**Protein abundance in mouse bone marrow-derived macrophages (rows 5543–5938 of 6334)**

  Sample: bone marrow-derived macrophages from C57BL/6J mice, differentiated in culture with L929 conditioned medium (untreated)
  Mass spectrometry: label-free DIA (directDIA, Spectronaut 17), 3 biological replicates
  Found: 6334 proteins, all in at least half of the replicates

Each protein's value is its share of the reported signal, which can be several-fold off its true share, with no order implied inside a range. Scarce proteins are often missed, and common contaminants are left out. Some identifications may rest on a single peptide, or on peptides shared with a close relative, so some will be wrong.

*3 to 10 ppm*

| gene | name |
| --- | --- |
| Aamdc | Mth938 domain-containing protein |
| Aar2 | Protein AAR2 homolog |
| Aatk | Serine/threonine-protein kinase LMTK1 |
| Abca1 | Phospholipid-transporting ATPase ABCA1 |
| Abhd13 | Protein ABHD13 |
| Abi2 | Abl interactor 2 |
| Abitram | Protein Abitram |
| Adat2 | tRNA-specific adenosine deaminase 2 |
| Aff1 | AF4/FMR2 family member 1 |
| Agtpbp1 | Cytosolic carboxypeptidase 1 |
| Akap1 | A-kinase anchor protein 1, mitochondrial |
| Akap8l | A-kinase anchor protein 8-like |
| Aktip | AKT-interacting protein |
| Ankrd40 | Ankyrin repeat domain-containing protein 40 |
| Aoah | Acyloxyacyl hydrolase |
| Ap3s2 | AP-3 complex subunit sigma-2 |
| Ap4s1 | AP-4 complex subunit sigma-1 |
| Ap5s1 | AP-5 complex subunit sigma-1 |
| Arfrp1 | ADP-ribosylation factor-related protein 1 |
| Arhgap24 | Rho GTPase-activating protein 24 |
| Arhgap26 | Rho GTPase-activating protein 26 |
| Arid4a | AT-rich interactive domain-containing protein 4A |
| Ark2n | Protein ARK2N |
| Arnt | Aryl hydrocarbon receptor nuclear translocator |
| Arsk | Arylsulfatase K |
| Asb3 | Ankyrin repeat and SOCS box protein 3 |
| Atg2b | Autophagy-related protein 2 homolog B |
| Atpaf2 | ATP synthase mitochondrial F1 complex assembly factor 2 |
| Bag4 | BAG family molecular chaperone regulator 4 |
| Bltp2 | Bridge-like lipid transfer protein family member 2 |
| Brca1 | Breast cancer type 1 susceptibility protein homolog |
| Brpf1 | Peregrin |
| Brsk2 | Serine/threonine-protein kinase BRSK2 |
| C1galt1c1 | C1GALT1-specific chaperone 1 |
| Calcrl | Calcitonin gene-related peptide type 1 receptor |
| Camsap3 | Calmodulin-regulated spectrin-associated protein 3 |
| Card11 | Caspase recruitment domain-containing protein 11 |
| Casc3 | Protein CASC3 |
| Caskin2 | Caskin-2 |
| Casp2 | Caspase-2 |
| Ccdc117 | Coiled-coil domain-containing protein 117 |
| Ccr1 | C-C chemokine receptor type 1 |
| Cd109 | CD109 antigen |
| Cd151 | CD151 antigen |
| Cd200r5 | Cell surface glycoprotein CD200 receptor 5 |
| Cd300lb | CMRF35-like molecule 7 |
| Cd302 | CD302 antigen |
| Cd59a | CD59A glycoprotein |
| Cdan1 | Codanin-1 |
| Cdc20 | Cell division cycle protein 20 homolog |
| Cdc45 | Cell division control protein 45 homolog |
| Cdk2ap1 | Cyclin-dependent kinase 2-associated protein 1 |
| Cebpd | CCAAT/enhancer-binding protein delta |
| Cenpa | Histone H3-like centromeric protein A |
| Cenpb | Major centromere autoantigen B |
| Cenph | Centromere protein H |
| Cenpq | Centromere protein Q |
| Cenpt | Centromere protein T |
| Cenpv | Centromere protein V |
| Cep41 | Centrosomal protein of 41 kDa |
| Cfb | Complement factor B |
| Chchd5 | Coiled-coil-helix-coiled-coil-helix domain-containing protein 5 |
| Ckap2 | Cytoskeleton-associated protein 2 |
| Ckap2l | Cytoskeleton-associated protein 2-like |
| Clec4e | C-type lectin domain family 4 member E |
| Clec5a | C-type lectin domain family 5 member A |
| Cmss1 | Protein CMSS1 |
| Cnot4 | CCR4-NOT transcription complex subunit 4 |
| Cntrl | Centriolin |
| Coil | Coilin |
| Col1a1 | Collagen alpha-1(I) chain |
| Col6a1 | Collagen alpha-1(VI) chain |
| Coq3 | Ubiquinone biosynthesis O-methyltransferase, mitochondrial |
| Crtap | Cartilage-associated protein |
| Csrp2 | Cysteine and glycine-rich protein 2 |
| Ctla2b | Protein CTLA-2-beta |
| Cyp4f3/Cyp4f14 | Cytochrome P450 4F3 |
| Cysltr1 | Cysteinyl leukotriene receptor 1 |
| Dapk1 | Death-associated protein kinase 1 |
| Ddx49 | Probable ATP-dependent RNA helicase DDX49 |
| Depdc7 | DEP domain-containing protein 7 |
| Dgke | Diacylglycerol kinase epsilon |
| Dhx32 | Putative pre-mRNA-splicing factor ATP-dependent RNA helicase DHX32 |
| Dhx40 | Probable ATP-dependent RNA helicase DHX40 |
| Dnmbp | Dynamin-binding protein |
| Dolk | Dolichol kinase |
| Dph7 | Diphthine methyltransferase |
| Dsn1 | Kinetochore-associated protein DSN1 homolog |
| Dstyk | Dual serine/threonine and tyrosine protein kinase |
| Dus2 | tRNA-dihydrouridine(20) synthase [NAD(P)+]-like |
| E2f8 | Transcription factor E2F8 |
| Eapp | E2F-associated phosphoprotein |
| Ebag9 | Receptor-binding cancer antigen expressed on SiSo cells |
| Ecsit | Evolutionarily conserved signaling intermediate in Toll pathway, mitochondrial |
| Eef1akmt2 | EEF1A lysine methyltransferase 2 |
| Eef1akmt4 | EEF1A lysine methyltransferase 4 |
| Ehhadh | Peroxisomal bifunctional enzyme |
| Eif2ak4 | eIF-2-alpha kinase GCN2 |
| Elf2 | ETS-related transcription factor Elf-2 |
| Endog | Endonuclease G, mitochondrial |
| Entpd7 | Ectonucleoside triphosphate diphosphohydrolase 7 |
| Espl1 | Separin |
| Etv3 | ETS translocation variant 3 |
| Fam110a | Protein FAM110A |
| Fam114a1 | Protein Noxp20 |
| Fam76a | Protein FAM76A |
| Fancd2 | Fanconi anemia group D2 protein homolog |
| Fancg | Fanconi anemia group G protein homolog |
| Fars2 | Phenylalanine--tRNA ligase, mitochondrial |
| Fastkd2 | FAST kinase domain-containing protein 2, mitochondrial |
| Fastkd5 | FAST kinase domain-containing protein 5, mitochondrial |
| Fbxl8 | F-box/LRR-repeat protein 8 |
| Fbxo30 | F-box only protein 30 |
| Fcgr4 | Low affinity immunoglobulin gamma Fc region receptor III-A |
| Fchsd1 | F-BAR and double SH3 domains protein 1 |
| Fchsd2 | F-BAR and double SH3 domains protein 2 |
| Fem1b | Protein fem-1 homolog B |
| Fgd6 | FYVE, RhoGEF and PH domain-containing protein 6 |
| Filip1l | Filamin A-interacting protein 1-like |
| Fiz1 | Flt3-interacting zinc finger protein 1 |
| Fmo5 | Flavin-containing monooxygenase 5 |
| Fnip1 | Folliculin-interacting protein 1 |
| Foxj3 | Forkhead box protein J3 |
| Foxred1 | FAD-dependent oxidoreductase domain-containing protein 1 |
| Fry | Protein furry homolog |
| Gas2l3 | GAS2-like protein 3 |
| Gatc | Glutamyl-tRNA(Gln) amidotransferase subunit C, mitochondrial |
| Gba2 | Non-lysosomal glucosylceramidase |
| Gdf3 | Growth/differentiation factor 3 |
| Gkap1 | G kinase-anchoring protein 1 |
| Gle1 | mRNA export factor GLE1 |
| Gna11 | Guanine nucleotide-binding protein subunit alpha-11 |
| Gnb4 | Guanine nucleotide-binding protein subunit beta-4 |
| Golga1 | Golgin subfamily A member 1 |
| Golim4 | Golgi integral membrane protein 4 |
| Gpat4 | Glycerol-3-phosphate acyltransferase 4 |
| Gpr180 | Integral membrane protein GPR180 |
| Gpr84 | G-protein coupled receptor 84 |
| Gpr89 | Golgi pH regulator |
| Grpel2 | GrpE protein homolog 2, mitochondrial |
| Gtf2h4 | General transcription factor IIH subunit 4 |
| Havcr2 | Hepatitis A virus cellular receptor 2 homolog |
| Hax1 | HCLS1-associated protein X-1 |
| Hdac4 | Histone deacetylase 4 |
| Herpud1 | Homocysteine-responsive endoplasmic reticulum-resident ubiquitin-like domain member 1 protein |
| Hltf | Helicase-like transcription factor |
| Hsf1 | Heat shock factor protein 1 |
| Hus1 | Checkpoint protein HUS1 |
| Ift140 | Intraflagellar transport protein 140 homolog |
| Ing4 | Inhibitor of growth protein 4 |
| Ino80 | Chromatin-remodeling ATPase INO80 |
| Ints15 | Integrator complex subunit 15 |
| Ints2 | Integrator complex subunit 2 |
| Ints6 | Integrator complex subunit 6 |
| Ints6l | Integrator complex subunit 6-like |
| Ints8 | Integrator complex subunit 8 |
| Ip6k1 | Inositol hexakisphosphate kinase 1 |
| Irak2 | Interleukin-1 receptor-associated kinase-like 2 |
| Irf8 | Interferon regulatory factor 8 |
| Itgax | Integrin alpha-X |
| Itgb3 | Integrin beta-3 |
| Itgb7 | Integrin beta-7 |
| Itpkc | Inositol-trisphosphate 3-kinase C |
| Junb | Transcription factor JunB |
| Jup | Junction plakoglobin |
| Kansl1 | KAT8 regulatory NSL complex subunit 1 |
| Kansl3 | KAT8 regulatory NSL complex subunit 3 |
| Kctd10 | BTB/POZ domain-containing adapter for CUL3-mediated RhoA degradation protein 3 |
| Kdm4a | Lysine-specific demethylase 4A |
| Kdm6a | Lysine-specific demethylase 6A |
| Kiaa1671 | Uncharacterized protein KIAA1671 |
| Kif20b | Kinesin-like protein KIF20B |
| Kin | DNA/RNA-binding protein KIN17 |
| Klf16 | Krueppel-like factor 16 |
| Kmt2b | Histone-lysine N-methyltransferase 2B |
| Krit1 | Krev interaction trapped protein 1 |
| Kyat3 | Kynurenine--oxoglutarate transaminase 3 |
| Lipt1 | Lipoyl amidotransferase LIPT1, mitochondrial |
| Lipt2 | Octanoyl-[acyl-carrier-protein]:protein N-octanoyltransferase LIPT2, mitochondrial |
| Lpcat4 | Lysophospholipid acyltransferase LPCAT4 |
| Lpgat1 | Acyl-CoA:lysophosphatidylglycerol acyltransferase 1 |
| Lrba | Lipopolysaccharide-responsive and beige-like anchor protein |
| Lrrc14 | Leucine-rich repeat-containing protein 14 |
| Lrrc75a | Leucine-rich repeat-containing protein 75A |
| Lrrk1 | Leucine-rich repeat serine/threonine-protein kinase 1 |
| Ly96 | Lymphocyte antigen 96 |
| Lyst | Lysosomal-trafficking regulator |
| Maf1 | Repressor of RNA polymerase III transcription MAF1 homolog |
| Map2k6 | Dual specificity mitogen-activated protein kinase kinase 6 |
| Map4k3 | Mitogen-activated protein kinase kinase kinase kinase 3 |
| Mapkapk3 | MAP kinase-activated protein kinase 3 |
| Mark3 | MAP/microtubule affinity-regulating kinase 3 |
| Mars2 | Methionine--tRNA ligase, mitochondrial |
| Mbd1 | Methyl-CpG-binding domain protein 1 |
| Mblac1 | Metallo-beta-lactamase domain-containing protein 1 |
| Med12 | Mediator of RNA polymerase II transcription subunit 12 |
| Med17 | Mediator of RNA polymerase II transcription subunit 17 |
| Med24 | Mediator of RNA polymerase II transcription subunit 24 |
| Med29 | Mediator of RNA polymerase II transcription subunit 29 |
| Men1 | Menin |
| Mfn1 | Mitofusin-1 |
| Mfsd8 | Major facilitator superfamily domain-containing protein 8 |
| Mgrn1 | E3 ubiquitin-protein ligase MGRN1 |
| Mkrn1 | E3 ubiquitin-protein ligase makorin-1 |
| Mlh1 | DNA mismatch repair protein Mlh1 |
| Mmab | Corrinoid adenosyltransferase MMAB |
| Mms22l | Protein MMS22-like |
| Mplkip | M-phase-specific PLK1-interacting protein |
| Mrpl33 | Large ribosomal subunit protein bL33m |
| mt-Co3 | Cytochrome c oxidase subunit 3 |
| Mt2 | Metallothionein-2 |
| Mtr | Methionine synthase |
| Mtres1 | Mitochondrial transcription rescue factor 1 |
| Mvb12b | Multivesicular body subunit 12B |
| Myo7b | Unconventional myosin-VIIb |
| Nabp2 | SOSS complex subunit B1 |
| Ndufaf6 | NADH dehydrogenase (ubiquinone) complex I, assembly factor 6 |
| Nectin1 | Nectin-1 |
| Nepro | Nucleolus and neural progenitor protein |
| Nf1 | Neurofibromin |
| Nfkbie | NF-kappa-B inhibitor epsilon |
| Nfx1 | Transcriptional repressor NF-X1 |
| Nlrp1b | NACHT, LRR and PYD domains-containing protein 1b allele 2 |
| Nmnat1 | Nicotinamide/nicotinic acid mononucleotide adenylyltransferase 1 |
| Nom1 | Nucleolar MIF4G domain-containing protein 1 |
| Nsmaf | Protein FAN |
| Nsmce2 | E3 SUMO-protein ligase NSE2 |
| Nsrp1 | Nuclear speckle splicing regulatory protein 1 |
| Ociad2 | OCIA domain-containing protein 2 |
| Orc2 | Origin recognition complex subunit 2 |
| Orc3 | Origin recognition complex subunit 3 |
| Orc5 | Origin recognition complex subunit 5 |
| Ormdl3 | ORM1-like protein 3 |
| Otud5 | OTU domain-containing protein 5 |
| P3h1 | Prolyl 3-hydroxylase 1 |
| Pag1 | Phosphoprotein associated with glycosphingolipid-enriched microdomains 1 |
| Palld | Palladin |
| Pank1 | Pantothenate kinase 1 |
| Panx1 | Pannexin-1 |
| Pars2 | Probable proline--tRNA ligase, mitochondrial |
| Pask | PAS domain-containing serine/threonine-protein kinase |
| Pbxip1 | Pre-B-cell leukemia transcription factor-interacting protein 1 |
| Pecr | Peroxisomal trans-2-enoyl-CoA reductase |
| Pex12 | Peroxisome assembly protein 12 |
| Pex3 | Peroxisomal biogenesis factor 3 |
| Phaf1 | Phagosome assembly factor 1 |
| Phf21a | PHD finger protein 21A |
| Phlda3 | Pleckstrin homology-like domain family A member 3 |
| Pias4 | E3 SUMO-protein ligase PIAS4 |
| Pick1 | PRKCA-binding protein |
| Pik3r2 | Phosphatidylinositol 3-kinase regulatory subunit beta |
| Pik3r6 | Phosphoinositide 3-kinase regulatory subunit 6 |
| Pkp4 | Plakophilin-4 |
| Plpp2 | Phospholipid phosphatase 2 |
| Pole2 | DNA polymerase epsilon subunit 2 |
| Pole4 | DNA polymerase epsilon subunit 4 |
| Polk | DNA polymerase kappa |
| Polr2j | DNA-directed RNA polymerase II subunit RPB11 |
| Polrmt | DNA-directed RNA polymerase, mitochondrial |
| Pom121 | Nuclear envelope pore membrane protein POM 121 |
| Pomp | Proteasome maturation protein |
| Pop5 | Ribonuclease P/MRP protein subunit POP5 |
| Prdm10 | PR domain zinc finger protein 10 |
| Prmt9 | Protein arginine N-methyltransferase 9 |
| Prpf39 | Pre-mRNA-processing factor 39 |
| Prr11 | Proline-rich protein 11 |
| Psrc1 | Proline/serine-rich coiled-coil protein 1 |
| Ptcd2 | Pentatricopeptide repeat-containing protein 2, mitochondrial |
| Ptgs1 | Prostaglandin G/H synthase 1 |
| Ptpn22 | Tyrosine-protein phosphatase non-receptor type 22 |
| Ptrh1 | Probable peptidyl-tRNA hydrolase |
| Pwwp3a | PWWP domain-containing DNA repair factor 3A |
| Q91WE4 | UPF0729 protein C18orf32 homolog |
| R3hcc1l | Coiled-coil domain-containing protein R3HCC1L |
| R3hdm2 | R3H domain-containing protein 2 |
| Rab23 | Ras-related protein Rab-23 |
| Rab39a | Ras-related protein Rab-39A |
| Rad9a | Cell cycle checkpoint control protein RAD9A |
| Raet1e | Retinoic acid early-inducible protein 1-epsilon |
| Ralgapa1 | Ral GTPase-activating protein subunit alpha-1 |
| Rbfa | Putative ribosome-binding factor A, mitochondrial |
| Rbm12b2 | RNA-binding protein 12B-B |
| Rbm4 | RNA-binding protein 4 |
| Rc3h1 | Roquin-1 |
| Rchy1 | RING finger and CHY zinc finger domain-containing protein 1 |
| Rell1 | RELT-like protein 1 |
| Rft1 | Man(5)GlcNAc(2)-PP-dolichol translocation protein RFT1 |
| Rin2 | Ras and Rab interactor 2 |
| Riok2 | Serine/threonine-protein kinase RIO2 |
| Rnaseh1 | Ribonuclease H1 |
| Rnf149 | E3 ubiquitin-protein ligase RNF149 |
| Rnf185 | E3 ubiquitin-protein ligase RNF185 |
| Rnf220 | E3 ubiquitin-protein ligase Rnf220 |
| Rpap1 | RNA polymerase II-associated protein 1 |
| Rpap2 | Putative RNA polymerase II subunit B1 CTD phosphatase Rpap2 |
| Rrn3 | RNA polymerase I-specific transcription initiation factor RRN3 |
| Rxrb | Retinoic acid receptor RXR-beta |
| Scaf1 | Splicing factor, arginine/serine-rich 19 |
| Sccpdh | Saccharopine dehydrogenase-like oxidoreductase |
| Scrn3 | Secernin-3 |
| Sde2 | Splicing regulator SDE2 |
| Sdhaf1 | Succinate dehydrogenase assembly factor 1, mitochondrial |
| Sdhaf2 | Succinate dehydrogenase assembly factor 2, mitochondrial |
| Secisbp2l | Selenocysteine insertion sequence-binding protein 2-like |
| Senp1 | Sentrin-specific protease 1 |
| Senp7 | Sentrin-specific protease 7 |
| Serf2 | Small EDRK-rich factor 2 |
| Serinc3 | Serine incorporator 3 |
| Sf3b5 | Splicing factor 3B subunit 5 |
| Sfxn5 | Sideroflexin-5 |
| Sgo1 | Shugoshin 1 |
| Shq1 | Protein SHQ1 homolog |
| Sidt2 | SID1 transmembrane family member 2 |
| Sin3b | Paired amphipathic helix protein Sin3b |
| Sipa1l1 | Signal-induced proliferation-associated 1-like protein 1 |
| Sipa1l2 | Signal-induced proliferation-associated 1-like protein 2 |
| Sipa1l3 | Signal-induced proliferation-associated 1-like protein 3 |
| Slc25a32 | Solute carrier family 25 member 32 |
| Slc26a2 | Sulfate transporter |
| Slc35c1 | GDP-fucose transporter 1 |
| Slc39a1 | Zinc transporter ZIP1 |
| Slc39a14 | Metal cation symporter ZIP14 |
| Slc50a1 | Sugar transporter SWEET1 |
| Slc7a6 | Y+L amino acid transporter 2 |
| Smarcd1 | SWI/SNF-related matrix-associated actin-dependent regulator of chromatin subfamily D member 1 |
| Smc6 | Structural maintenance of chromosomes protein 6 |
| Snx14 | Sorting nexin-14 |
| Sort1 | Sortilin |
| Sos1 | Son of sevenless homolog 1 |
| Sp2 | Transcription factor Sp2 |
| Specc1l | Cytospin-A |
| Spice1 | Spindle and centriole-associated protein 1 |
| Stard8 | StAR-related lipid transfer protein 8 |
| Stau2 | Double-stranded RNA-binding protein Staufen homolog 2 |
| Supt7l | STAGA complex 65 subunit gamma |
| Suv39h1 | Histone-lysine N-methyltransferase SUV39H1 |
| Taf1 | Transcription initiation factor TFIID subunit 1 |
| Taf10 | Transcription initiation factor TFIID subunit 10 |
| Taf4b | Transcription initiation factor TFIID subunit 4B |
| Taf6l | TAF6-like RNA polymerase II p300/CBP-associated factor-associated factor 65 kDa subunit 6L |
| Tatdn1 | Deoxyribonuclease TATDN1 |
| Tbc1d14 | TBC1 domain family member 14 |
| Tbc1d20 | TBC1 domain family member 20 |
| Tefm | Transcription elongation factor, mitochondrial |
| Tepsin | AP-4 complex accessory subunit Tepsin |
| Terf2ip | Telomeric repeat-binding factor 2-interacting protein 1 |
| Tex2 | Testis-expressed protein 2 |
| Tfb1m | Dimethyladenosine transferase 1, mitochondrial |
| Tfdp1 | Transcription factor Dp-1 |
| Tiam1 | Rho guanine nucleotide exchange factor TIAM1 |
| Tjap1 | Tight junction-associated protein 1 |
| Tlr1 | Toll-like receptor 1 |
| Tm7sf3 | Transmembrane 7 superfamily member 3 |
| Tmco3 | Transmembrane and coiled-coil domain-containing protein 3 |
| Tmem128 | Transmembrane protein 128 |
| Tmem131 | Transmembrane protein 131 |
| Tmem164 | Transmembrane protein 164 |
| Tmem175 | Endosomal/lysosomal proton channel TMEM175 |
| Tnfrsf10b | Tumor necrosis factor receptor superfamily member 10B |
| Tnfrsf1b | Tumor necrosis factor receptor superfamily member 1B |
| Tnrc6b | Trinucleotide repeat-containing gene 6B protein |
| Traf6 | TNF receptor-associated factor 6 |
| Trappc14 | Trafficking protein particle complex subunit 14 |
| Trim59 | Tripartite motif-containing protein 59 |
| Trmt11 | tRNA (guanine(10)-N(2))-methyltransferase TRMT11 |
| Trmt44 | Probable tRNA (uracil-O(2)-)-methyltransferase |
| Trmu | Mitochondrial tRNA-specific 2-thiouridylase 1 |
| Ttc33 | Tetratricopeptide repeat protein 33 |
| Tulp3 | Tubby-related protein 3 |
| Twsg1 | Twisted gastrulation protein homolog 1 |
| Tyk2 | Non-receptor tyrosine-protein kinase TYK2 |
| Tyw1 | S-adenosyl-L-methionine-dependent tRNA 4-demethylwyosine synthase TYW1 |
| Uaca | Uveal autoantigen with coiled-coil domains and ankyrin repeats |
| Ubtd1 | Ubiquitin domain-containing protein 1 |
| Ulk4 | Serine/threonine-protein kinase ULK4 |
| Uqcc5 | Ubiquinol-cytochrome c reductase complex assembly factor 5 |
| Usb1 | U6 snRNA phosphodiesterase 1 |
| Usp30 | Ubiquitin carboxyl-terminal hydrolase 30 |
| Usp34 | Ubiquitin carboxyl-terminal hydrolase 34 |
| Usp46/Usp12 | Ubiquitin carboxyl-terminal hydrolase 46 |
| Vhl | von Hippel-Lindau disease tumor suppressor |
| Vsir | V-type immunoglobulin domain-containing suppressor of T-cell activation |
| Wdr53 | WD repeat-containing protein 53 |
| Wdr76 | WD repeat-containing protein 76 |
| Wdtc1 | WD and tetratricopeptide repeats protein 1 |
| Xpr1 | Solute carrier family 53 member 1 |
| Yipf1 | Protein YIPF1 |
| Zc2hc1a | Zinc finger C2HC domain-containing protein 1A |
| Zc3h12d | Probable ribonuclease ZC3H12D |
| Zc3h8 | Zinc finger CCCH domain-containing protein 8 |
| Zfand1 | AN1-type zinc finger protein 1 |
| Zfx | Zinc finger X-chromosomal protein |
| Zfyve27 | Protrudin |
| Zmat2 | Zinc finger matrin-type protein 2 |
| Zmym4 | Zinc finger MYM-type protein 4 |
| Znf22 | Zinc finger protein 22 |